## MAA3 (Probable helicase MAGATAMA 3) in Arabidopsis thaliana [B6SFA4]

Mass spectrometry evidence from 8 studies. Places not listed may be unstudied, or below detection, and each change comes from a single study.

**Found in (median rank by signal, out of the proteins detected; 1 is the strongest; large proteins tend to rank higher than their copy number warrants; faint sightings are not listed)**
* root | #2400 of 6400 (2 studies, 1200 to 3600)
* cell suspension culture | #3300 of 4800 (1 study)

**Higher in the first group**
* Arabidopsis thaliana suspension cell cultures; phosphate vs phosphate-starved: 3.2× (n=4)
* Arabidopsis thaliana suspension cell cultures; phosphite vs phosphate-starved: 2.2× (n=4)

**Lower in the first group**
* seeds of Arabidopsis thaliana accession Cvi-0 vs seeds of Arabidopsis thaliana accession Col-0; Cvi-0 vs Col-0, imbibed seeds, monosomal fraction: 2.3× (n=3)
* Arabidopsis thaliana Col-0 plants; nitrogen starvation vs control with nitrogen: 2.2× (n=4)
* Arabidopsis thaliana plants; nitrogen starvation vs control with nitrogen, in atg8 nine-gene mutant: 2.1× (n=4)

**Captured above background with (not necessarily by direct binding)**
* pull-downs with beads from nucleoplasmic protein extract of Arabidopsis thaliana; AtGRP7 RNA-bait pull-down vs empty beads: 2.5× (n=4)
* biotin-labelled streptavidin pull-downs from transgenic Arabidopsis thaliana seedlings expressing nuclear TurboID-YFP; histone H2B-TurboID pull-down vs nuclear TurboID-YFP control: 4.7× (n=3)